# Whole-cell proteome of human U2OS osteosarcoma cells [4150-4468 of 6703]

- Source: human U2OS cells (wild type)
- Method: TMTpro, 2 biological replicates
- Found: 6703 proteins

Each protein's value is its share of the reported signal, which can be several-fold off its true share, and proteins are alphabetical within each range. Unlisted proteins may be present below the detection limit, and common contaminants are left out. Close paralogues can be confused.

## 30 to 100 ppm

| Gene name | Name |
| --- | --- |
| AAMDC | Mth938 domain-containing protein |
| AASS | Alpha-aminoadipic semialdehyde synthase, mitochondrial |
| ACAD8 | Isobutyryl-CoA dehydrogenase, mitochondrial |
| ACSF3 | Malonate--CoA ligase ACSF3, mitochondrial |
| ACTN2 | Alpha-actinin-2 |
| ACTR1B | Beta-centractin |
| ADAM10 | Disintegrin and metalloproteinase domain-containing protein 10 |
| ADAM17 | Disintegrin and metalloproteinase domain-containing protein 17 |
| ADGRL2 | Adhesion G protein-coupled receptor L2 |
| ADPGK | ADP-dependent glucokinase |
| AFG2B | ATPase family gene 2 protein homolog B |
| AFTPH | Aftiphilin |
| AIF1L | Allograft inflammatory factor 1-like |
| AKAP1 | A-kinase anchor protein 1, mitochondrial |
| AKAP8L | A-kinase anchor protein 8-like |
| ALS2 | Alsin |
| ANK3 | Ankyrin-3 |
| ANKHD1 | Ankyrin repeat and KH domain-containing protein 1 |
| ANKZF1 | tRNA endonuclease ANKZF1 |
| APOO | MICOS complex subunit MIC26 |
| ARB2A | Cotranscriptional regulator ARB2A |
| ARK2N | Protein ARK2N |
| ASDURF | ASNSD1 upstream open reading frame protein |
| ATP11C | Phospholipid-transporting ATPase IG |
| ATP6V0A2 | V-type proton ATPase 116 kDa subunit a 2 |
| ATP9A | Probable phospholipid-transporting ATPase IIA |
| AURKA | Aurora kinase A |
| B4GALT1 | Beta-1,4-galactosyltransferase 1 |
| BABAM1 | BRISC and BRCA1-A complex member 1 |
| BAK1 | Bcl-2 homologous antagonist/killer |
| BDH2 | Dehydrogenase/reductase SDR family member 6 |
| BRAP | BRCA1-associated protein |
| BRD3 | Bromodomain-containing protein 3 |
| BRD7 | Bromodomain-containing protein 7 |
| BRMS1 | Breast cancer metastasis-suppressor 1 |
| BRMS1L | Breast cancer metastasis-suppressor 1-like protein |
| BRPF3 | Bromodomain and PHD finger-containing protein 3 |
| CASP3 | Caspase-3 |
| CASP6 | Caspase-6 |
| CCDC91 | Coiled-coil domain-containing protein 91 |
| CCNY | Cyclin-Y |
| CDC42BPG | Serine/threonine-protein kinase MRCK gamma |
| CDH13 | Cadherin-13 |
| CEP72 | Centrosomal protein of 72 kDa |
| CEPT1 | Choline/ethanolaminephosphotransferase 1 |
| CHD1 | Chromodomain-helicase-DNA-binding protein 1 |
| CHD2 | Chromodomain-helicase-DNA-binding protein 2 |
| CHD7 | Chromodomain-helicase-DNA-binding protein 7 |
| CHMP3 | Charged multivesicular body protein 3 |
| CLEC16A | Protein CLEC16A |
| COASY | Bifunctional coenzyme A synthase |
| COMMD6 | COMM domain-containing protein 6 |
| COQ3 | Ubiquinone biosynthesis O-methyltransferase, mitochondrial |
| COQ5 | 2-methoxy-6-polyprenyl-1,4-benzoquinol methylase, mitochondrial |
| COX20 | Cytochrome c oxidase assembly protein COX20, mitochondrial |
| CPNE8 | Copine-8 |
| CRACR2A | EF-hand calcium-binding domain-containing protein 4B |
| CSTB | Cystatin-B |
| CTBP2 | C-terminal-binding protein 2 |
| CTSC | Dipeptidyl peptidase 1 |
| CYB5R4 | Cytochrome b5 reductase 4 |
| DCTN5 | Dynactin subunit 5 |
| DCXR | L-xylulose reductase |
| DDX59 | Probable ATP-dependent RNA helicase DDX59 |
| DHCR7 | 7-dehydrocholesterol reductase |
| DHX32 | Putative pre-mRNA-splicing factor ATP-dependent RNA helicase DHX32 |
| DHX35 | Probable ATP-dependent RNA helicase DHX35 |
| DNAJA3 | DnaJ homolog subfamily A member 3, mitochondrial |
| DNAJA4 | DnaJ homolog subfamily A member 4 |
| DNAJB14 | DnaJ homolog subfamily B member 14 |
| DNAJC16 | DnaJ homolog subfamily C member 16 |
| DOCK9 | Dedicator of cytokinesis protein 9 |
| DUSP12 | Dual specificity protein phosphatase 12 |
| DYNC2LI1 | Cytoplasmic dynein 2 light intermediate chain 1 |
| DYNLT3 | Dynein light chain Tctex-type 3 |
| EGLN1 | Egl nine homolog 1 |
| EIF1AD | Probable RNA-binding protein EIF1AD |
| ELMOD2 | ELMO domain-containing protein 2 |
| EMD | Emerin |
| ENTPD5 | Nucleoside diphosphate phosphatase ENTPD5 |
| EOGT | EGF domain-specific O-linked N-acetylglucosamine transferase |
| EP300 | Histone acetyltransferase p300 |
| EPHB4 | Ephrin type-B receptor 4 |
| EPM2AIP1 | EPM2A-interacting protein 1 |
| FAM118A | Protein FAM118A |
| FAM20B | Glycosaminoglycan xylosylkinase |
| FAM83G | Protein FAM83G |
| FAS | Tumor necrosis factor receptor superfamily member 6 |
| FEM1B | Protein fem-1 homolog B |
| FNBP4 | Formin-binding protein 4 |
| FOCAD | Focadhesin |
| FSTL1 | Follistatin-related protein 1 |
| FTSJ1 | tRNA (cytidine(32)/guanosine(34)-2'-O)-methyltransferase |
| GALK2 | N-acetylgalactosamine kinase |
| GBP2 | Guanylate-binding protein 2 |
| GCFC2 | Intron Large complex component GCFC2 |
| GFOD2 | Glucose-fructose oxidoreductase domain-containing protein 2 |
| GIT1 | ARF GTPase-activating protein GIT1 |
| GNB1L | Guanine nucleotide-binding protein subunit beta-like protein 1 |
| GSK3A | Glycogen synthase kinase-3 alpha |
| GSPT2 | Eukaryotic peptide chain release factor GTP-binding subunit ERF3B |
| GTF2A2 | Transcription initiation factor IIA subunit 2 |
| GTF2H2 | General transcription factor IIH subunit 2 |
| HAUS1 | HAUS augmin-like complex subunit 1 |
| HAUS4 | HAUS augmin-like complex subunit 4 |
| HCCS | Holocytochrome c-type synthase |
| HDDC3 | Guanosine-3',5'-bis(diphosphate) 3'-pyrophosphohydrolase MESH1 |
| HDHD2 | Haloacid dehalogenase-like hydrolase domain-containing protein 2 |
| HECTD3 | E3 ubiquitin-protein ligase HECTD3 |
| HEXIM1 | Protein HEXIM1 |
| HGH1 | Protein HGH1 homolog |
| HIRIP3 | HIRA-interacting protein 3 |
| HPF1 | Histone PARylation factor 1 |
| ICE2 | Little elongation complex subunit 2 |
| IER3IP1 | Immediate early response 3-interacting protein 1 |
| IGSF8 | Immunoglobulin superfamily member 8 |
| INTS12 | Integrator complex subunit 12 |
| INTS6 | Integrator complex subunit 6 |
| IVNS1ABP | Influenza virus NS1A-binding protein |
| JAM3 | Junctional adhesion molecule C |
| JMJD6 | Bifunctional arginine demethylase and lysyl-hydroxylase JMJD6 |
| KGD4 | Alpha-ketoglutarate dehydrogenase component 4 |
| KIAA2013 | Uncharacterized protein KIAA2013 |
| KRAS | GTPase KRas |
| LARP4B | La-related protein 4B |
| LENG8 | Leukocyte receptor cluster member 8 |
| LIG4 | DNA ligase 4 |
| LIMD1 | LIM domain-containing protein 1 |
| LIMK2 | LIM domain kinase 2 |
| LRCH1 | Leucine-rich repeat and calponin homology domain-containing protein 1 |
| LRRFIP2 | Leucine-rich repeat flightless-interacting protein 2 |
| LSM6 | U6 snRNA-associated Sm-like protein LSm6 |
| MAN1B1 | Endoplasmic reticulum mannosyl-oligosaccharide 1,2-alpha-mannosidase |
| MANBA | Beta-mannosidase |
| MBD1 | Methyl-CpG-binding domain protein 1 |
| MDP1 | Magnesium-dependent phosphatase 1 |
| MED25 | Mediator of RNA polymerase II transcription subunit 25 |
| MEN1 | Menin |
| MET | Hepatocyte growth factor receptor |
| METTL1 | tRNA (guanine-N(7)-)-methyltransferase |
| METTL17 | Ribosome assembly protein METTL17, mitochondrial |
| MGAT4B | Alpha-1,3-mannosyl-glycoprotein 4-beta-N-acetylglucosaminyltransferase B |
| MOCS2 | Molybdopterin synthase sulfur carrier subunit |
| MPHOSPH6 | M-phase phosphoprotein 6 |
| MROH1 | Maestro heat-like repeat-containing protein family member 1 |
| MRPL27 | Large ribosomal subunit protein bL27m |
| MRPL51 | Large ribosomal subunit protein mL51 |
| MSH4 | MutS protein homolog 4 |
| MTHFS | 5-formyltetrahydrofolate cyclo-ligase |
| MTMR1 | Phosphatidylinositol-3-phosphate phosphatase MTMR1 |
| MXRA7 | Matrix-remodeling-associated protein 7 |
| MYH13 | Myosin-13 |
| N4BP2 | NEDD4-binding protein 2 |
| NAA30 | N-alpha-acetyltransferase 30 |
| NAB2 | NGFI-A-binding protein 2 |
| NCAM2 | Neural cell adhesion molecule 2 |
| NCOA2 | Nuclear receptor coactivator 2 |
| NCSTN | Nicastrin |
| NDUFA7 | NADH dehydrogenase [ubiquinone] 1 alpha subcomplex subunit 7 |
| NDUFAF4 | NADH dehydrogenase [ubiquinone] 1 alpha subcomplex assembly factor 4 |
| NDUFS4 | NADH dehydrogenase [ubiquinone] iron-sulfur protein 4, mitochondrial |
| NDUFS8 | NADH dehydrogenase [ubiquinone] iron-sulfur protein 8, mitochondrial |
| NEFL | Neurofilament light polypeptide |
| NIP7 | 60S ribosome subunit biogenesis protein NIP7 homolog |
| NKAPD1 | Uncharacterized protein NKAPD1 |
| NLRP2 | NACHT, LRR and PYD domains-containing protein 2 |
| NLRX1 | NLR family member X1 |
| NOB1 | RNA-binding protein NOB1 |
| NPTN | Neuroplastin |
| NRDE2 | Nuclear exosome regulator NRDE2 |
| NUDT16 | U8 snoRNA-decapping enzyme |
| NUDT3 | Diphosphoinositol polyphosphate phosphohydrolase 1 |
| ORC1 | Origin recognition complex subunit 1 |
| OTUD7B | OTU domain-containing protein 7B |
| OXR1 | Oxidation resistance protein 1 |
| PAM16 | Mitochondrial import inner membrane translocase subunit TIM16 |
| PARL | Presenilin-associated rhomboid-like protein, mitochondrial |
| PARS2 | Probable proline--tRNA ligase, mitochondrial |
| PCNT | Pericentrin |
| PDE2A | cGMP-dependent 3',5'-cyclic phosphodiesterase |
| PDLIM3 | PDZ and LIM domain protein 3 |
| PDRG1 | p53 and DNA damage-regulated protein 1 |
| PEF1 | Peflin |
| PEX11B | Peroxisomal membrane protein 11B |
| PEX13 | Peroxisomal membrane protein PEX13 |
| PEX3 | Peroxisomal biogenesis factor 3 |
| PHAX | Phosphorylated adapter RNA export protein |
| PHF23 | PHD finger protein 23 |
| PHKA1 | Phosphorylase b kinase regulatory subunit alpha, skeletal muscle isoform |
| PHYH | Phytanoyl-CoA dioxygenase, peroxisomal |
| PIAS2 | E3 SUMO-protein ligase PIAS2 |
| PIGA | Phosphatidylinositol N-acetylglucosaminyltransferase subunit A |
| PIK3CA | Phosphatidylinositol 4,5-bisphosphate 3-kinase catalytic subunit alpha isoform |
| PITPNM1 | Membrane-associated phosphatidylinositol transfer protein 1 |
| PKIB | cAMP-dependent protein kinase inhibitor beta |
| PLCB1 | 1-phosphatidylinositol 4,5-bisphosphate phosphodiesterase beta-1 |
| PLCD3 | 1-phosphatidylinositol 4,5-bisphosphate phosphodiesterase delta-3 |
| PLGRKT | Plasminogen receptor (KT) |
| PLSCR3 | Phospholipid scramblase 3 |
| POGLUT1 | Protein O-glucosyltransferase 1 |
| POLE3 | DNA polymerase epsilon subunit 3 |
| POLG2 | DNA polymerase subunit gamma-2 |
| POLR3B | DNA-directed RNA polymerase III subunit RPC2 |
| POLR3C | DNA-directed RNA polymerase III subunit RPC3 |
| PPM1D | Protein phosphatase 1D |
| PPP1R14B | Protein phosphatase 1 regulatory subunit 14B |
| PPP6R2 | Serine/threonine-protein phosphatase 6 regulatory subunit 2 |
| PRKAB2 | 5'-AMP-activated protein kinase subunit beta-2 |
| PRKCI | Protein kinase C iota type |
| PROSER2 | Proline and serine-rich protein 2 |
| PRPF18 | Pre-mRNA-splicing factor 18 |
| PRRC2B | Protein PRRC2B |
| PSMB8 | Proteasome subunit beta type-8 |
| PTCD1 | Pentatricopeptide repeat-containing protein 1, mitochondrial |
| PTP4A2 | Protein tyrosine phosphatase type IVA 2 |
| PTPN14 | Tyrosine-protein phosphatase non-receptor type 14 |
| QPCTL | Glutaminyl-peptide cyclotransferase-like protein |
| QRSL1 | Glutamyl-tRNA(Gln) amidotransferase subunit A, mitochondrial |
| RAB29 | Ras-related protein Rab-7L1 |
| RAB2B | Ras-related protein Rab-2B |
| RAB33B | Ras-related protein Rab-33B |
| RAB9A | Ras-related protein Rab-9A |
| RBM7 | RNA-binding protein 7 |
| RBMX2 | RNA-binding motif protein, X-linked 2 |
| RFLNB | Refilin-B |
| RFT1 | Man(5)GlcNAc(2)-PP-dolichol translocation protein RFT1 |
| RHOT1 | Mitochondrial Rho GTPase 1 |
| RIPOR1 | Rho family-interacting cell polarization regulator 1 |
| RMI1 | RecQ-mediated genome instability protein 1 |
| RNASET2 | Ribonuclease T2 |
| RNF114 | E3 ubiquitin-protein ligase RNF114 |
| RNF121 | E3 ubiquitin ligase RNF121 |
| RPS27 | Small ribosomal subunit protein eS27 |
| RRP9 | U3 small nucleolar RNA-interacting protein 2 |
| RSBN1 | Lysine-specific demethylase 9 |
| RTN1 | Reticulon-1 |
| RUSF1 | RUS family member 1 |
| RWDD1 | RWD domain-containing protein 1 |
| S100A6 | Protein S100-A6 |
| SAP30 | Histone deacetylase complex subunit SAP30 |
| SC5D | Lathosterol oxidase |
| SENP1 | Sentrin-specific protease 1 |
| SETD2 | Histone-lysine N-methyltransferase SETD2 |
| SETDB1 | Histone-lysine N-methyltransferase SETDB1 |
| SETX | Probable helicase senataxin |
| SIRPA | Tyrosine-protein phosphatase non-receptor type substrate 1 |
| SIRT1 | NAD-dependent protein deacetylase sirtuin-1 |
| SLC12A4 | Solute carrier family 12 member 4 |
| SLC1A4 | Neutral amino acid transporter A |
| SLC25A32 | Solute carrier family 25 member 32 |
| SLC25A40 | Mitochondrial glutathione transporter SLC25A40 |
| SLC39A14 | Metal cation symporter ZIP14 |
| SMAD4 | Mothers against decapentaplegic homolog 4 |
| SMG6 | Telomerase-binding protein EST1A |
| SMPDL3B | Acid sphingomyelinase-like phosphodiesterase 3b |
| SNAPIN | SNARE-associated protein Snapin |
| SNTA1 | Alpha-1-syntrophin |
| SOS1 | Son of sevenless homolog 1 |
| SP3 | Transcription factor Sp3 |
| SPAG1 | Sperm-associated antigen 1 |
| SPNS1 | Protein spinster homolog 1 |
| SRR | Serine racemase |
| SSH3 | Protein phosphatase Slingshot homolog 3 |
| STEEP1 | STING ER exit protein |
| STX16 | Syntaxin-16 |
| STX8 | Syntaxin-8 |
| SULT1A1 | Sulfotransferase 1A1 |
| SURF1 | Surfeit locus protein 1 |
| SYS1 | Protein SYS1 homolog |
| TACO1 | Translational activator of cytochrome c oxidase 1 |
| TAF4 | Transcription initiation factor TFIID subunit 4 |
| TAP2 | Antigen peptide transporter 2 |
| TEAD1 | Transcriptional enhancer factor TEF-1 |
| TERF2IP | Telomeric repeat-binding factor 2-interacting protein 1 |
| THG1L | Probable tRNA(His) guanylyltransferase |
| TIMM13 | Mitochondrial import inner membrane translocase subunit Tim13 |
| TLCD4 | TLC domain-containing protein 4 |
| TLE3 | Transducin-like enhancer protein 3 |
| TMED4 | Transmembrane emp24 domain-containing protein 4 |
| TMED7 | Transmembrane emp24 domain-containing protein 7 |
| TMEM147 | BOS complex subunit TMEM147 |
| TMEM167B | Protein kish-B |
| TMEM192 | Transmembrane protein 192 |
| TMEM245 | Transmembrane protein 245 |
| TMEM63B | Mechanosensitive cation channel TMEM63B |
| TOE1 | Target of EGR1 protein 1 |
| TRMT11 | tRNA (guanine(10)-N(2))-methyltransferase TRMT11 |
| TRMT2A | tRNA (uracil-5-)-methyltransferase homolog A |
| TRMT61B | tRNA (adenine(58)-N(1))-methyltransferase, mitochondrial |
| TRUB2 | Pseudouridylate synthase TRUB2, mitochondrial |
| TSEN34 | tRNA-splicing endonuclease subunit Sen34 |
| TSPYL5 | Testis-specific Y-encoded-like protein 5 |
| TTC5 | Tetratricopeptide repeat protein 5 |
| TTI2 | TELO2-interacting protein 2 |
| TUBGCP4 | Gamma-tubulin complex component 4 |
| UCK2 | Uridine-cytidine kinase 2 |
| ULK3 | Serine/threonine-protein kinase ULK3 |
| UNC13B | Protein unc-13 homolog B |
| UNG | Uracil-DNA glycosylase |
| USE1 | Vesicle transport protein USE1 |
| USP3 | Ubiquitin carboxyl-terminal hydrolase 3 |
| VMA21 | Vacuolar ATPase assembly integral membrane protein VMA21 |
| VPS28 | Vacuolar protein sorting-associated protein 28 homolog |
| VPS39 | Vam6/Vps39-like protein |
| VPS51 | Vacuolar protein sorting-associated protein 51 homolog |
| WBP4 | WW domain-binding protein 4 |
| WDR54 | WD repeat-containing protein 54 |
| WWP2 | NEDD4-like E3 ubiquitin-protein ligase WWP2 |
| YTHDC1 | YTH domain-containing protein 1 |
| ZBTB41 | Zinc finger and BTB domain-containing protein 41 |
| ZBTB7A | Zinc finger and BTB domain-containing protein 7A |
| ZC3HAV1L | Zinc finger CCCH-type antiviral protein 1-like |
| ZC3HC1 | Zinc finger C3HC-type protein 1 |
| ZER1 | Protein zer-1 homolog |
| ZFC3H1 | Zinc finger C3H1 domain-containing protein |
| ZFYVE26 | Zinc finger FYVE domain-containing protein 26 |
| ZMYM1 | Zinc finger MYM-type protein 1 |
| ZNF217 | Zinc finger protein 217 |
| ZNF532 | Zinc finger protein 532 |